**spp-13 SaPosin-like Protein family, Caenorhabditis elegans**

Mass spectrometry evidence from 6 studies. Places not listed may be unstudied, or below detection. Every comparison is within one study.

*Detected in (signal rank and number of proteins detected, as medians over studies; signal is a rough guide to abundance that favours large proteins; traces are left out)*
young adult: no. 1300 of 4900 (1 study)
dauer larva: no. 1200 of 3100 (1 study)
larva: no. 1900 of 3300 (1 study)
whole organism: no. 2500 of 4500 (1 study)
whole animal: no. 3500 of 6000 (1 study)

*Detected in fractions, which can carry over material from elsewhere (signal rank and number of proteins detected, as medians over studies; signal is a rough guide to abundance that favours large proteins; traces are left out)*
whole animal, polysomes: no. 700 of 2900 (1 study)

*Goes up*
UV-B (60 mJ/cm2, 6 h) vs mock treatment, in whole L1 larvae of Caenorhabditis elegans (wild type N2): 1.7-fold (n=5)
UV-B (60 mJ/cm2, 6 h) vs mock treatment, in whole L1 larvae of Caenorhabditis elegans lin-52(n771) mutants: 1.6-fold (n=5)

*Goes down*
L3 larvae (exiting dauer) vs dauer larvae, in whole daf-2(e1370) mutant Caenorhabditis elegans larvae: 3.1-fold (n=3)